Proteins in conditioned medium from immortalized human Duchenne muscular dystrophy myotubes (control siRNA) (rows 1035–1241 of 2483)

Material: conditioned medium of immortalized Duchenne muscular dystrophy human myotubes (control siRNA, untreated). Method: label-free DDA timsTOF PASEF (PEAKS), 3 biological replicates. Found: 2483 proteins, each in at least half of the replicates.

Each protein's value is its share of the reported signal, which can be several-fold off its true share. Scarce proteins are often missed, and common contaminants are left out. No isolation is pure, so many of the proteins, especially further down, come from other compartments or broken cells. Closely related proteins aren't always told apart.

1035. MFGE8, Lactadherin [59 ppm, known location: membrane and secreted]
1036. RPL4, Large ribosomal subunit protein uL4 [59 ppm, known location: cytoplasm]
1037. ITM2B, Integral membrane protein 2B [59 ppm, known location: Golgi and cell membrane]
1038. PICALM, Phosphatidylinositol-binding clathrin assembly protein [58 ppm, known location: cell membrane and membrane]
1039. ADK, Adenosine kinase [58 ppm, known location: nucleus and cytoplasm]
1040. ABRACL, Costars family protein ABRACL [58 ppm]
1041. GALC, Galactocerebrosidase [58 ppm, known location: lysosome]
1042. COL14A1, Collagen alpha-1(XIV) chain [57 ppm, known location: secreted and extracellular space]
1043. CIAPIN1, Anamorsin [57 ppm, known location: cytoplasm and nucleus]
1044. CSF1, Macrophage colony-stimulating factor 1 [57 ppm, known location: cell membrane and secreted]
1045. PALMD, Palmdelphin [57 ppm, known location: cytoplasm and cell projection]
1046. MINPP1, Multiple inositol polyphosphate phosphatase 1 [56 ppm, known location: endoplasmic reticulum and secreted]
1047. THY1, Thy-1 membrane glycoprotein [56 ppm, known location: cell membrane]
1048. B4GAT1, Beta-1,4-glucuronyltransferase 1 [56 ppm, known location: Golgi]
1049. HGS, Hepatocyte growth factor-regulated tyrosine kinase substrate [56 ppm, known location: cytoplasm and early endosome membrane]
1050. SNRPN, Small nuclear ribonucleoprotein-associated protein N [56 ppm, known location: nucleus]
1051. TWF2, Twinfilin-2 [55 ppm, known location: cytoplasm and cytoskeleton]
1052. UBE2V1, Ubiquitin-conjugating enzyme E2 variant 1 [55 ppm, known location: nucleus]
1053. MMP11, Stromelysin-3 [55 ppm, known location: secreted and extracellular space]
1054. ACYP2, Acylphosphatase-2 [55 ppm]
1055. TUBB2A, Tubulin beta-2A chain [55 ppm, known location: cytoplasm and cytoskeleton]
1056. NAXE, NAD(P)H-hydrate epimerase [55 ppm, known location: mitochondrion and secreted]
1057. SDCBP, Syntenin-1 [55 ppm, known location: cell junction and focal adhesion]
1058. GLB1, Beta-galactosidase [55 ppm, known location: lysosome and cytoplasm]
1059. ACTR1A, Alpha-centractin [55 ppm, known location: cytoplasm and cytoskeleton]
1060. ATXN10, Ataxin-10 [54 ppm, known location: cytoplasm and perinuclear region]
1061. ATP5F1A, ATP synthase F(1) complex subunit alpha, mitochondrial [54 ppm, known location: mitochondrion and cell membrane]
1062. PCDH7, Protocadherin-7 [54 ppm, known location: cell membrane]
1063. TIPRL, TIP41-like protein [53 ppm, known location: cytoplasm]
1064. RPL7A, Large ribosomal subunit protein eL8 [53 ppm, known location: cytoplasm]
1065. CHID1, Chitinase domain-containing protein 1 [53 ppm, known location: secreted and lysosome]
1066. PIN1, Peptidyl-prolyl cis-trans isomerase NIMA-interacting 1 [53 ppm, known location: nucleus and cytoplasm]
1067. CKAP4, Cytoskeleton-associated protein 4 [53 ppm, known location: endoplasmic reticulum and cell membrane]
1068. PFKL, ATP-dependent 6-phosphofructokinase, liver type [52 ppm, known location: cytoplasm]
1069. TAX1BP3, Tax1-binding protein 3 [52 ppm, known location: cytoplasm and nucleus]
1070. IDE, Insulin-degrading enzyme [52 ppm, known location: cytoplasm and cytosol]
1071. DYNC1LI2, Cytoplasmic dynein 1 light intermediate chain 2 [52 ppm, known location: cytoplasm and cytoskeleton]
1072. UBFD1, Ubiquitin domain-containing protein UBFD1 [52 ppm]
1073. SCRN2, Secernin-2 [52 ppm]
1074. UBE2V2, Ubiquitin-conjugating enzyme E2 variant 2 [52 ppm]
1075. GM2A, Ganglioside GM2 activator [52 ppm, known location: lysosome]
1076. PFDN1, Prefoldin subunit 1 [52 ppm]
1077. H1-2, Histone H1.2 [51 ppm, known location: nucleus and chromosome]
1078. IFIT1, Antiviral innate immune response effector IFIT1 [51 ppm, known location: cytoplasm]
1079. LSM8, U6 snRNA-associated Sm-like protein LSm8 [51 ppm, known location: nucleus]
1080. MYOF, Myoferlin [51 ppm, known location: cell membrane and nucleus]
1081. MGLL, Monoglyceride lipase [51 ppm, known location: cytoplasm and cytosol]
1082. FLRT2, Leucine-rich repeat transmembrane protein FLRT2 [51 ppm, known location: cell membrane and endoplasmic reticulum]
1083. OTUD4, OTU domain-containing protein 4 [51 ppm, known location: cytoplasm and nucleus]
1084. PSMD14, 26S proteasome non-ATPase regulatory subunit 14 [51 ppm]
1085. UBQLN4, Ubiquilin-4 [51 ppm, known location: nucleus and cytoplasm]
1086. ADSS2, Adenylosuccinate synthetase isozyme 2 [51 ppm, known location: cytoplasm and mitochondrion]
1087. VASP, Vasodilator-stimulated phosphoprotein [50 ppm, known location: cytoplasm and cytoskeleton]
1088. PROCR, Endothelial protein C receptor [50 ppm, known location: membrane]
1089. PSME3, Proteasome activator complex subunit 3 [50 ppm, known location: nucleus and cytoplasm]
1090. JAM3, Junctional adhesion molecule C [49 ppm, known location: cell membrane and cell junction]
1091. MYH8, Myosin-8 [49 ppm, known location: cytoplasm and myofibril]
1092. YBX1, Y-box-binding protein 1 [49 ppm, known location: cytoplasm and nucleus]
1093. PRPF19, Pre-mRNA-processing factor 19 [49 ppm, known location: nucleus and nucleoplasm]
1094. HNRNPR, Heterogeneous nuclear ribonucleoprotein R [49 ppm, known location: nucleus and microsome]
1095. GAMT, Guanidinoacetate N-methyltransferase [49 ppm]
1096. MICAL1, [F-actin]-monooxygenase MICAL1 [49 ppm, known location: cytoplasm and cytoskeleton]
1097. RIDA, 2-iminobutanoate/2-iminopropanoate deaminase [49 ppm, known location: cytoplasm and nucleus]
1098. EIF4G2, Eukaryotic translation initiation factor 4 gamma 2 [49 ppm]
1099. ADI1, Acireductone dioxygenase [48 ppm, known location: cytoplasm and nucleus]
1100. SF3B1, Splicing factor 3B subunit 1 [48 ppm, known location: nucleus]
1101. GLUD2, Glutamate dehydrogenase 2, mitochondrial [48 ppm, known location: mitochondrion]
1102. ZPR1, Zinc finger protein ZPR1 [48 ppm, known location: nucleus and nucleolus]
1103. LRRN4CL, LRRN4 C-terminal-like protein [48 ppm, known location: membrane]
1104. FAM114A1, Protein NOXP20 [48 ppm, known location: cytoplasm]
1105. C1orf198, Uncharacterized protein C1orf198 [48 ppm, known location: cytoplasm]
1106. QARS1, Glutamine--tRNA ligase [48 ppm, known location: cytoplasm and cytosol]
1107. SLITRK4, SLIT and NTRK-like protein 4 [48 ppm, known location: membrane and cell membrane]
1108. PTMS, Parathymosin [48 ppm]
1109. H2AC6, Histone H2A type 1-C [48 ppm, known location: nucleus and chromosome]
1110. MAT2B, Methionine adenosyltransferase 2 subunit beta [47 ppm]
1111. RPL6, Large ribosomal subunit protein eL6 [47 ppm, known location: cytoplasm and cytosol]
1112. INA, Alpha-internexin [47 ppm]
1113. SQSTM1, Sequestosome-1 [47 ppm, known location: cytoplasmic vesicle and autophagosome]
1114. AP2A2, AP-2 complex subunit alpha-2 [47 ppm, known location: cell membrane and membrane]
1115. NECTIN2, Nectin-2 [46 ppm, known location: cell membrane]
1116. NAGA, Alpha-N-acetylgalactosaminidase [46 ppm, known location: lysosome]
1117. CAV1, Caveolin-1 [46 ppm, known location: Golgi and cell membrane]
1118. ANP32B, Acidic leucine-rich nuclear phosphoprotein 32 family member B [46 ppm, known location: nucleus and cytoplasm]
1119. RPS15A, Small ribosomal subunit protein uS8 [46 ppm, known location: cytoplasm and nucleus]
1120. RPS2, Small ribosomal subunit protein uS5 [46 ppm, known location: cytoplasm and nucleus]
1121. SEPHS1, Selenide, water dikinase 1 [46 ppm, known location: cell membrane and nucleus]
1122. METAP2, Methionine aminopeptidase 2 [46 ppm, known location: cytoplasm]
1123. GABARAPL2, Gamma-aminobutyric acid receptor-associated protein-like 2 [46 ppm, known location: cytoplasmic vesicle and autophagosome]
1124. FABP5, Fatty acid-binding protein 5 [46 ppm, known location: cytoplasm and nucleus]
1125. ANK2, Ankyrin-2 [45 ppm, known location: cytoplasm and cytoskeleton]
1126. MTDH, Protein LYRIC [45 ppm, known location: endoplasmic reticulum and nucleus]
1127. SRP14, Signal recognition particle 14 kDa protein [45 ppm, known location: cytoplasm]
1128. PABPC1L, Polyadenylate-binding protein 1-like [45 ppm, known location: cytoplasm]
1129. EIF1B, Eukaryotic translation initiation factor 1b [45 ppm]
1130. LAMTOR5, Ragulator complex protein LAMTOR5 [45 ppm, known location: lysosome and cytoplasm]
1131. UROD, Uroporphyrinogen decarboxylase [45 ppm, known location: cytoplasm and cytosol]
1132. ATP5PF, ATP synthase peripheral stalk subunit F6, mitochondrial [44 ppm, known location: mitochondrion]
1133. CAVIN4, Caveolae-associated protein 4 [44 ppm, known location: cytoplasm and myofibril]
1134. LMCD1, LIM and cysteine-rich domains protein 1 [44 ppm, known location: cytoplasm and nucleus]
1135. AGFG1, Arf-GAP domain and FG repeat-containing protein 1 [44 ppm, known location: nucleus and cytoplasmic vesicle]
1136. TPPP3, Tubulin polymerization-promoting protein family member 3 [44 ppm, known location: cytoplasm and cytoskeleton]
1137. RPL23A, Large ribosomal subunit protein uL23 [44 ppm, known location: cytoplasm and nucleus]
1138. SRXN1, Sulfiredoxin-1 [44 ppm, known location: cytoplasm]
1139. ARL3, ADP-ribosylation factor-like protein 3 [44 ppm, known location: Golgi and cytoplasm]
1140. ITGA6, Integrin alpha-6 [44 ppm, known location: cell membrane]
1141. POLR2H, DNA-directed RNA polymerases I, II, and III subunit RPABC3 [44 ppm, known location: nucleus and nucleolus]
1142. QSOX2, Sulfhydryl oxidase 2 [44 ppm, known location: membrane and secreted]
1143. TMPO, Lamina-associated polypeptide 2, isoform alpha [43 ppm, known location: nucleus and chromosome]
1144. EIF3CL, Eukaryotic translation initiation factor 3 subunit C-like protein [43 ppm, known location: cytoplasm]
1145. COPS5, COP9 signalosome complex subunit 5 [43 ppm, known location: cytoplasm and cytosol]
1146. EIF3K, Eukaryotic translation initiation factor 3 subunit K [43 ppm, known location: nucleus and cytoplasm]
1147. EIF3H, Eukaryotic translation initiation factor 3 subunit H [43 ppm, known location: cytoplasm]
1148. DDX1, ATP-dependent RNA helicase DDX1 [43 ppm, known location: nucleus and cytoplasm]
1149. TOM1L2, TOM1-like protein 2 [43 ppm]
1150. PRKDC, DNA-dependent protein kinase catalytic subunit [43 ppm, known location: nucleus and nucleolus]
1151. FYCO1, FYVE and coiled-coil domain-containing protein 1 [43 ppm, known location: cytoplasmic vesicle and autophagosome]
1152. BLVRB, Flavin reductase (NADPH) [43 ppm, known location: cytoplasm]
1153. DDX17, Probable ATP-dependent RNA helicase DDX17 [42 ppm, known location: nucleus and nucleolus]
1154. MAGED2, Melanoma-associated antigen D2 [42 ppm]
1155. RANBP6, Ran-binding protein 6 [42 ppm, known location: cytoplasm and nucleus]
1156. PACSIN2, Protein kinase C and casein kinase substrate in neurons protein 2 [42 ppm, known location: cytoplasm and cytoskeleton]
1157. AGO2, Protein argonaute-2 [42 ppm, known location: cytoplasm and p-body]
1158. ALAD, Delta-aminolevulinic acid dehydratase [42 ppm, known location: cytoplasm and cytosol]
1159. PAK1, Serine/threonine-protein kinase PAK 1 [42 ppm, known location: cytoplasm and cell junction]
1160. ECH1, Delta(3,5)-Delta(2,4)-dienoyl-CoA isomerase, mitochondrial [42 ppm, known location: mitochondrion and peroxisome]
1161. CASQ2, Calsequestrin-2 [42 ppm, known location: sarcoplasmic reticulum lumen]
1162. SKIC8, Superkiller complex protein 8 [42 ppm, known location: nucleus and cytoplasm]
1163. SUSD5, Sushi domain-containing protein 5 [42 ppm, known location: membrane]
1164. SDC4, Syndecan-4 [42 ppm, known location: membrane and secreted]
1165. TOLLIP, Toll-interacting protein [42 ppm, known location: cytoplasm and endosome]
1166. RTCB, RNA-splicing ligase RtcB homolog [41 ppm, known location: nucleus and cytoplasm]
1167. MYCBP, c-Myc-binding protein [41 ppm, known location: cytoplasm and nucleus]
1168. BICD2, Protein bicaudal D homolog 2 [41 ppm, known location: Golgi and cytoplasm]
1169. PRKACB, cAMP-dependent protein kinase catalytic subunit beta [41 ppm, known location: cytoplasm and cell membrane]
1170. LARS1, Leucine--tRNA ligase, cytoplasmic [41 ppm, known location: cytoplasm]
1171. RAB6B, Ras-related protein Rab-6B [41 ppm, known location: Golgi and endoplasmic reticulum]
1172. EIF4A3, Eukaryotic initiation factor 4A-III [41 ppm, known location: nucleus and cytoplasm]
1173. NIPSNAP3A, Protein NipSnap homolog 3A [41 ppm, known location: cytoplasm and cytosol]
1174. SUMF2, Inactive C-alpha-formylglycine-generating enzyme 2 [41 ppm, known location: endoplasmic reticulum]
1175. TPR, Nucleoprotein TPR [41 ppm, known location: nucleus and nuclear pore complex]
1176. PTGES3, Prostaglandin E synthase 3 [41 ppm, known location: cytoplasm]
1177. RPS20, Small ribosomal subunit protein uS10 [41 ppm, known location: cytoplasm]
1178. KPNA4, Importin subunit alpha-3 [41 ppm, known location: cytoplasm and nucleus]
1179. BLVRA, Biliverdin reductase A [40 ppm, known location: cytoplasm and cytosol]
1180. TUBA4A, Tubulin alpha-4A chain [40 ppm, known location: cytoplasm and cytoskeleton]
1181. COPZ1, Coatomer subunit zeta-1 [40 ppm, known location: cytoplasm and Golgi]
1182. SMS, Spermine synthase [40 ppm]
1183. DCUN1D1, DCN1-like protein 1 [40 ppm, known location: nucleus and cytoplasm]
1184. RPS9, Small ribosomal subunit protein uS4 [40 ppm, known location: cytoplasm and nucleus]
1185. RPL17, Large ribosomal subunit protein uL22 [40 ppm, known location: cytoplasm]
1186. GPS1, COP9 signalosome complex subunit 1 [40 ppm, known location: cytoplasm and nucleus]
1187. TNS1, Tensin-1 [40 ppm, known location: cell surface and cell junction]
1188. CLN5, Bis(monoacylglycero)phosphate synthase CLN5 [40 ppm, known location: lysosome and membrane]
1189. ADAM19, Disintegrin and metalloproteinase domain-containing protein 19 [40 ppm, known location: membrane]
1190. GRHPR, Glyoxylate reductase/hydroxypyruvate reductase [39 ppm]
1191. API5, Apoptosis inhibitor 5 [39 ppm, known location: nucleus and cytoplasm]
1192. CTNND1, Catenin delta-1 [39 ppm, known location: cell junction and adherens junction]
1193. GRPEL1, GrpE protein homolog 1, mitochondrial [39 ppm, known location: mitochondrion]
1194. RPL7, Large ribosomal subunit protein uL30 [39 ppm, known location: cytoplasm]
1195. CRIP1, Cysteine-rich protein 1 [39 ppm]
1196. GNAI2, Guanine nucleotide-binding protein G(i) subunit alpha-2 [39 ppm, known location: cytoplasm and cytoskeleton]
1197. HOMER3, Homer protein homolog 3 [39 ppm, known location: cytoplasm and postsynaptic density]
1198. ALDH16A1, Aldehyde dehydrogenase family 16 member A1 [38 ppm]
1199. EMD, Emerin [38 ppm, known location: nucleus]
1200. LRRC47, Leucine-rich repeat-containing protein 47 [38 ppm]
1201. MTHFD1, C-1-tetrahydrofolate synthase, cytoplasmic [38 ppm, known location: cytoplasm]
1202. TNNT3, Troponin T, fast skeletal muscle [38 ppm]
1203. CHRD, Chordin [38 ppm, known location: secreted]
1204. SNRPA, U1 small nuclear ribonucleoprotein A [38 ppm, known location: nucleus]
1205. HP1BP3, Heterochromatin protein 1-binding protein 3 [38 ppm, known location: nucleus and chromosome]
1206. AMPH, Amphiphysin [38 ppm, known location: cytoplasmic vesicle and secretory vesicle]
1207. PRKAR2A, cAMP-dependent protein kinase type II-alpha regulatory subunit [38 ppm, known location: cytoplasm and cell membrane]
1208. SF3A1, Splicing factor 3A subunit 1 [38 ppm, known location: nucleus]
1209. RPL3, Large ribosomal subunit protein uL3 [38 ppm, known location: nucleus and nucleolus]
1210. SYNPO2L, Synaptopodin 2-like protein [38 ppm, known location: cytoplasm and cytoskeleton]
1211. VTA1, Vacuolar protein sorting-associated protein VTA1 homolog [38 ppm, known location: cytoplasm and endosome membrane]
1212. RPLP1, Large ribosomal subunit protein P1 [38 ppm]
1213. GREM1, Gremlin-1 [38 ppm, known location: secreted]
1214. GFRA1, GDNF family receptor alpha-1 [37 ppm, known location: cell membrane and Golgi]
1215. SH3GLB1, Endophilin-B1 [37 ppm, known location: cytoplasm and Golgi]
1216. GABARAP, Gamma-aminobutyric acid receptor-associated protein [37 ppm, known location: cytoplasmic vesicle and autophagosome membrane]
1217. RPS4X, Small ribosomal subunit protein eS4, X isoform [37 ppm, known location: cytoplasm and nucleus]
1218. LOXL1, Lysyl oxidase homolog 1 [37 ppm, known location: secreted and extracellular space]
1219. UBAP2L, Ubiquitin-associated protein 2-like [37 ppm, known location: nucleus and chromosome]
1220. WDR77, Methylosome protein WDR77 [37 ppm, known location: nucleus and cytoplasm]
1221. DNAJC8, DnaJ homolog subfamily C member 8 [37 ppm, known location: nucleus]
1222. PSPH, Phosphoserine phosphatase [37 ppm, known location: cytoplasm and cytosol]
1223. GMPR2, GMP reductase 2 [37 ppm]
1224. TWSG1, Twisted gastrulation protein homolog 1 [37 ppm, known location: secreted]
1225. SSBP1, Single-stranded DNA-binding protein, mitochondrial [37 ppm, known location: mitochondrion]
1226. POFUT1, GDP-fucose protein O-fucosyltransferase 1 [37 ppm, known location: endoplasmic reticulum]
1227. FERMT1, Fermitin family homolog 1 [37 ppm, known location: cytoplasm and cytoskeleton]
1228. MET, Hepatocyte growth factor receptor [36 ppm, known location: membrane and secreted]
1229. HNRNPA0, Heterogeneous nuclear ribonucleoprotein A0 [36 ppm, known location: nucleus]
1230. NRBP1, Nuclear receptor-binding protein [36 ppm, known location: cytoplasm and cell cortex]
1231. BCAP31, B-cell receptor-associated protein 31 [36 ppm, known location: endoplasmic reticulum]
1232. PBDC1, Protein PBDC1 [36 ppm]
1233. SPAG9, C-Jun-amino-terminal kinase-interacting protein 4 [36 ppm, known location: cytoplasm and perinuclear region]
1234. PLAA, Phospholipase A-2-activating protein [36 ppm, known location: nucleus and cytoplasm]
1235. ADGRG1, Adhesion G-protein coupled receptor G1 [36 ppm, known location: cell membrane and secreted]
1236. GNPDA2, Glucosamine-6-phosphate deaminase 2 [36 ppm, known location: cytoplasm]
1237. FARSB, Phenylalanine--tRNA ligase beta subunit [36 ppm, known location: cytoplasm]
1238. TUBA3D, Tubulin alpha-3D chain [35 ppm, known location: cytoplasm and cytoskeleton]
1239. BUB3, Mitotic checkpoint protein BUB3 [35 ppm, known location: nucleus and chromosome]
1240. RANBP3, Ran-binding protein 3 [35 ppm, known location: cytoplasm and nucleus]
1241. PPCS, Phosphopantothenate--cysteine ligase [35 ppm]